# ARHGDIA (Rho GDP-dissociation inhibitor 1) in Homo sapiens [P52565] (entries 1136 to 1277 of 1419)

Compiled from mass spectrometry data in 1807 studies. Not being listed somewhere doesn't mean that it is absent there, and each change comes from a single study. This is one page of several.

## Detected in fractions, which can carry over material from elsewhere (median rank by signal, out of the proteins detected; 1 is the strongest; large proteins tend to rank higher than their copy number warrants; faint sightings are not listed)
aorta, anion exchange late peak; #280 of 1200 (1 study)
MHCCLM3 cells, extracellular vesicles; #320 of 1500 (1 study)
HCC4018 cells, culture medium; #320 of 1500 (1 study)
frontal cortex, aggregate-depleted supernatant; #330 of 1500 (1 study)
HEK293T cells, culture medium; #340 of 1600 (1 study)
frontal cortex, high-speed pellet; #280 of 1100 (1 study)
Caco-2 cells, culture medium; #390 of 2100 (2 studies, 310 to 470)
aortic valve, extracellular vesicles; #260 of 900 (1 study)
C91/PL cells, virions (Homo sapiens with Human T-lymphotropic virus 1); #390 of 2100 (1 study)
MCF-7 cells, extracellular vesicles; #420 of 2400 (2 studies, 240 to 600)
cancer-associated fibroblasts, culture medium; #560 of 4100 (1 study)
liver, RIPA-soluble fraction; #420 of 2200 (1 study)
SK-N-AS cells, plasma membrane; #590 of 4400 (1 study)
brain microvascular endothelial cells, extracellular vesicles; #420 of 2200 (2 studies, 230 to 620)
16HBE14o- cells, microvesicles (Homo sapiens with Mycobacteroides abscessus); #610 of 4500 (1 study)
HCT116 cells, extracellular vesicles; #390 of 1800 (1 study)
cingulate gyrus, sarkosyl-insoluble fraction; #300 of 1100 (1 study)
vascular smooth muscle cells, extracellular vesicles; #580 of 3900 (1 study)
hemodialysis filter membrane eluate, eluate; #300 of 1000 (1 study)
BLaER1 cells, chromatin; #670 of 4800 (1 study)
cerebral cortex, insoluble fraction; #340 of 1200 (1 study)
lung, insoluble fraction; #360 of 1400 (1 study)
HCT116 cells, nucleus; #580 of 3500 (1 study)
aorta, heparin cation exchange peak; #440 of 1900 (1 study)
PANC-1 cells, extracellular vesicles; #520 of 2500 (1 study)
MOLM-13 cells, mitochondria; #480 of 2100 (1 study)
Jurkat cells, SMA-resistant membranes; #410 of 1500 (1 study)
cerebral cortex, sarkosyl-insoluble fraction; #450 of 1800 (1 study)
A549 cells, late endosomes (Homo sapiens with Influenza A virus); #910 of 7200 (1 study)
U2OS cells, microtubule-enriched residue; #570 of 2800 (1 study)
SU-DHL-5 cells, chromatin; #630 of 3400 (1 study)
16HBE14o- cells, microvesicles; #670 of 3800 (1 study)
cerebral cortex, synaptoneurosomes; #800 of 5400 (1 study)
HEK293 cells, nucleoplasm; #680 of 3700 (2 studies, 520 to 840)
stomach, ultrafiltrate below 10 kDa; #470 of 1700 (1 study)
HEK293T cells, extracellular vesicles; #530 of 2100 (3 studies, 240 to 560)
kidney organoids, cellular fraction; #740 of 4100 (1 study)
blood plasma, depleted of abundant proteins; #620 of 2900 (2 studies, 160 to 1100)
kidney organoids, extracellular matrix; #700 of 3500 (1 study)
HEK293T cells, FUS droplets; #570 of 2400 (1 study)
HL-60 cells, nucleus; #520 of 1900 (1 study)
retina, lysis buffer extract; #830 of 4400 (1 study)
AMO-1 cells, cell surface; #590 of 2200 (1 study)
appendix, lysosome-enriched fraction; #590 of 2100 (1 study)
angular gyrus, sarkosyl-insoluble fraction; #1100 of 7500 (1 study)
myoblasts, membranes; #720 of 3000 (1 study)
retina, RIPA buffer extract; #890 of 4600 (1 study)
LoVo cells, extracellular vesicles; #590 of 2000 (1 study)
iPSC-derived cardiac fibroblast matrix, decellularized extracellular matrix; #1000 of 5700 (1 study)
hippocampus, RIPA buffer extract; #900 of 4200 (1 study)
NCI-H358 tumoroids, extracellular matrix extract; #700 of 2500 (1 study)
MRC-5 cells, membranes; #740 of 2800 (1 study)
umbilical vein endothelial cells, mitochondria (Homo sapiens with Acinetobacter baumannii); #710 of 2600 (1 study)
iPSC-derived astrocytes, culture medium; #810 of 3100 (1 study)
A549 cells, early endosomes (Homo sapiens with Influenza A virus); #1300 of 7400 (1 study)
K562 cells, lysosomal insoluble fraction; #900 of 3600 (1 study)
fetal cortex cerebroids, soluble ECM fraction; #790 of 2800 (1 study)
SH-SY5Y cells, mitochondria; #840 of 3000 (1 study)
HEK293 cells, polysome fractions 9-10; #860 of 2900 (1 study)
IMR-90 cells, insoluble fraction; #1400 of 7300 (1 study)
virions (Zaire ebolavirus with Homo sapiens); #940 of 3300 (1 study)
angular gyrus, Sarkosyl-soluble fraction; #1000 of 4000 (1 study)
foreskin fibroblasts, nucleus; #1100 of 4500 (1 study)
LNCaP cells, extracellular vesicles; #1100 of 3800 (1 study)
glioblastoma cells, mitochondria-associated membranes; #1600 of 7500 (1 study)
retinal pigment epithelium, mitochondria-enriched fraction; #1200 of 4100 (1 study)
HEK293 cells, mitochondria; #1500 of 5600 (4 studies, 740 to 2100)
HEK293T cells, microsomes; #1700 of 6400 (1 study)

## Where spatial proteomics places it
cytosol; U2OS cells, NCI-H1568 cells, NCI-H1975 cells, Flp-In 293 cells, HFFF2 cells, HEK293 cells, SGBS adipocytes, SGBS preadipocytes, THP-1 cells, HaCaT cells, CFBE41o- cells, A549 cells
cytoplasm; MRC-5 cells, fibroblasts, liver, HCT116 cells

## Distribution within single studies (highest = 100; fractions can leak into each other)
autonomic ganglia cancer cell lines 100, pleura cancer cell lines 95, haematopoietic and lymphoid cancer cell lines 82, skin cancer cell lines 75, down to biliary tract cancer cell lines 24
SK-BR-3 cells 100, MCF7 cells 76, LCC2 cells 71, HCC1954 cells 65, down to HCC1569 cells 47
MDA-MB-157 cells 100, SUM149PT cells 96, MCF7 cells 59, HCC1143 cells 58, down to CAL-51 cells 44
MDA-MB-231 cells 100, HCC2157 cells 98, SUM185PE cells 72, MDA-MB-468 cells 67, down to BT-549 cells 56
foreskin fibroblasts 100, embryoid bodies 33, induced pluripotent stem cells 28
HT-29 cells 100, RKO cells 71, induced pluripotent stem cells 50
foreskin fibroblasts 100, embryoid bodies 44, embryonic stem cells 40
foreskin fibroblasts 100, embryoid bodies 49, embryonic stem cells 40
Mono-Mac-6 cells 100, OCI-AML5 cells 75, KG-1a cells 68, OCI-AML2 cells 68, down to SET-2 cells 29
SK-MEL-1 cells 100, SK-MEL-3 cells 50, SH-4 cells 49, G-361 cells 44, down to RPMI-7951 cells 26
TALL-104 cells 100, ALL-SIL cells 77, COG-LL-394h cells 66, MN-60 cells 65, down to REH cells 42
TT cells 100, COR-L24 cells 69, SU.86.86 cells 35, KYSE-270 cells 27
foreskin fibroblasts 100, embryonic stem cells 45, 2102Ep cells 42
HFE cells 100, NUGC cells 59, MKN cells 40
HUVEC 100, iPSC-derived endothelial cells 76, induced pluripotent stem cells 14
fractions of trophectoderm stem cells: whole 100, extracellular vesicles 94, nanovesicles 1
SK-N-AS cells 100, Jurkat cells 46, HEK293T cells 41, CAL-33 cells 32
U2OS cells 100, RPE1 cells 95, HCT116 cells 64, HEK293T cells 45
SNU-387 cells 100, SNU-182 cells 34, HLF cells 33, Huh7 cells 32, down to HuH-6 cells 17
MM.1S cells extracellular vesicles 100, U266 cells extracellular vesicles 83, H929 cells extracellular vesicles 32
SW1990 cells 100, PANC-1 cells 21, MIA PaCa-2 cells 17, HPAC cells 14, down to AsPC-1 cells 4
SNU-387 cells 100, PH5CM-LTb1 cells 41, PH5CH-LTm cells 38, SNU-182 cells 34, down to Huh-6 cells 17
fractions of blood plasma: extracellular vesicles 100, depleted of abundant proteins 22
SK-OV-3 cells 100, CaOV3 cells 67, ES-2 cells 60, NIH:OVCAR-3 cells 55, down to A2780 cells 21
red blood cells 100, reticulocytes 39, bone marrow reticulocytes 25
fractions of neural stem cells: cytosol 100, whole 90, nucleus 19
MDA-MB-231 cells 100, MCF10A cells 57, BT-549 cells 37
fractions of aorta: whole extract 100, anion exchange late peak 89, heparin cation exchange peak 37
fractions of MDA-MB-231 cells: large extracellular vesicles 100, blebbisomes 64, motile vesicles 63, small extracellular vesicles 44

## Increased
human 22Rv1 prostate cancer cells; PeS-9 (4 µM, 48 h) vs DMSO vehicle: 1.7x (n=3)
blood plasma fractions of elderly patients after depletion of abundant proteins; activated platelet-rich plasma vs platelet-poor plasma: 2.2x (n=32)
large extracellular vesicles isolated from blood plasma of healthy adults; 7 days storage vs immediate processing, citrate tube: 2.7x (n=3)
human Calu-3 cells; SARS-CoV-2 infection (24 h) vs mock: 2.3x (n=3)
engineered cardiac microtissues from human embryonic stem cell-derived cardiomyocytes and fibroblasts; hESC-macrophage engraftment vs no macrophages, day 3: 1.8x (n=7)
engineered cardiac microtissues from human embryonic stem cell-derived cardiomyocytes and fibroblasts; hESC-macrophage engraftment vs no macrophages, day 14: 1.5x (n=9)
chronically stimulated human primary CD8+ T cells expanded in culture; TWS119 (7 µmol/L) vs DMSO: 1.6x (n=3)
human cerebral organoids derived from stem cells; day 25 vs day 0 of differentiation: 1.3x (n=4)
human cerebral organoids derived from stem cells; day 43 vs day 0 of differentiation: 1.8x (n=4)
human cerebral organoids derived from stem cells; day 70 vs day 0 of differentiation: 2.4x (n=4)
human cerebral organoids derived from stem cells; day 120 vs day 0 of differentiation: 2.6x (n=4)
cerebrospinal fluid from human patients; subarachnoid hemorrhage vs control: 2.3x (n=4)
conditioned basal media from primary human coronary artery smooth muscle cells; wild-type anastellin (30 µM, 24 h) vs untreated: 1.7x (n=3)
conditioned basal media from primary human coronary artery smooth muscle cells; L37AY40A mutant anastellin (30 µM, 24 h) vs untreated: 1.8x (n=3)
10-week cortical organoids differentiated from human induced pluripotent stem cells vs human induced pluripotent stem cells (UCLiOO017-A-1 line); cortical organoids (IDMA medium) vs undifferentiated iPSCs: 1.7x (n=3)
esophageal biopsies from humans; Barrett's esophagus vs normal esophagus: 1.6x (n=5)
patient-derived GNS166 glioma stem cells cultured as adherent neural stem cell cultures; 5 µM FRB44 vs untreated: 1.7x (n=4)
extracellular vesicles from human HEK-293T cells; TSPAN2 overexpression vs CD63 overexpression: 1.8x (n=3)
lysosomes purified from human HEK293T cells; LYSET knockout vs wild type: 2.2x (n=3)
immature hepatocytes (day 16 of differentiation) derived from human embryonic stem cells; HNF4A DNA-binding domain deletion vs wild type, at day 16: 2x (n=4)
human HT-29 colorectal adenocarcinoma cells; 25 µM mitragynine (24 h) vs DMSO vehicle: 1.7x (n=5)
human imBMEP-A immortalized bone marrow erythroid progenitor cells; day 7 vs day 0 of differentiation: 1.6x (n=8)
H9 human embryonic stem cells differentiating into induced neurons by NGN2 induction; day 8 vs day 0 of neuronal differentiation: 1.4x (n=2)
H9 human embryonic stem cells differentiating into induced neurons by NGN2 induction; day 10 vs day 0 of neuronal differentiation: 1.5x (n=2)
H9 human embryonic stem cells differentiating into induced neurons by NGN2 induction; day 12 vs day 0 of neuronal differentiation: 1.7x (n=2)
human iPSC-derived NGN2-induced glial-free excitatory neurons (igNeurons) differentiated from iPSCs; 9 days of differentiation vs undifferentiated iPSCs: 2.9x (n=3)
human iPSC-derived NGN2-induced glial-free excitatory neurons (igNeurons) differentiated from iPSCs; day 40 neurons vs undifferentiated iPSCs: 3.3x (n=3)
human iPSC-derived cells carrying doxycycline-inducible NGN2, cultured feeder-free; day 7 of neuronal induction vs undifferentiated iPSCs: 1.6x (n=3)
human iPSC-derived endothelial cells vs human induced pluripotent stem cells; iPSC-derived endothelial cells (day 21) vs undifferentiated iPSCs: 5x (n=3)
human induced pluripotent stem cells differentiated into keratinocytes in culture; day 17 of differentiation vs day 0: 2.2x (n=5)
human KOLF2.1J iPSCs differentiated into neurons in culture; day 10 of neuronal differentiation vs undifferentiated iPSCs: 1.8x (n=5)
human KOLF2.1J iPSCs differentiated into neurons in culture; day 14 of neuronal differentiation vs undifferentiated iPSCs: 1.8x (n=5)
human KOLF2.1J iPSCs differentiated into neurons in culture; day 21 of neuronal differentiation vs undifferentiated iPSCs: 1.6x (n=5)
human KOLF2.1J iPSCs differentiated into neurons in culture; day 28 of neuronal differentiation vs undifferentiated iPSCs: 1.7x (n=5)
human jejunal enteroids derived from adult stem cells; apical-out suspension culture vs Matrigel culture, both in differentiation medium for 6 days: 1.8x (n=4)
lysosomes isolated by Lyso-IP from human K562 CRISPRi cells (total lysosomal extract); ATP6V1E1 knockdown vs non-targeting control: 1.7x (n=3)
RIPA-soluble protein fraction of human liver tissue; severe alcohol-related hepatitis vs healthy liver: 1.7x (n=11)
RIPA-soluble protein fraction of human liver tissue; alcohol-related cirrhosis vs healthy liver: 1.5x (n=11)
RIPA-insoluble protein fraction of human liver tissue; severe alcohol-related hepatitis vs healthy liver: 2.3x (n=11)
FACS-sorted green-labelled human M1B26 cells (transformed MCF10A derivative) vs FACS-sorted red-labelled human MCF10A breast epithelial cells; transformed M1B26 cells vs MCF10A cells: 1.6x (n=5)
human MCF7 breast cancer cells; long-term estrogen deprivation vs parental regular medium: 1.5x (n=3)
human MDA-MB-231 breast cancer cells vs human MCF-10A breast epithelial cells; MDA-MB-231 triple-negative breast cancer cells vs non-tumorigenic MCF-10A cells: 1.8x (n=9)
neural progenitor cells differentiated from human induced pluripotent stem cells vs human induced pluripotent stem cells; neural progenitor cells vs pluripotent stem cells: 2x (n=6)